Caenorhabditis elegans paf-2, Platelet-activating factor acetylhydrolase homolog 2

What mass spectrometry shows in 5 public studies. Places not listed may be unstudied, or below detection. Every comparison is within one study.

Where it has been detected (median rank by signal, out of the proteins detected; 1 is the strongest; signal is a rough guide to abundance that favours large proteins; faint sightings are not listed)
whole body  #2400 of 5700 (2 studies, 1900 to 2800)
young adult  #3400 of 5400 (1 study)
L4 larva  #4100 of 6000 (1 study)

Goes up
single whole adult Caenorhabditis elegans worms; adult day 10 vs adult day 5: quantified only in Day 10 (n=10)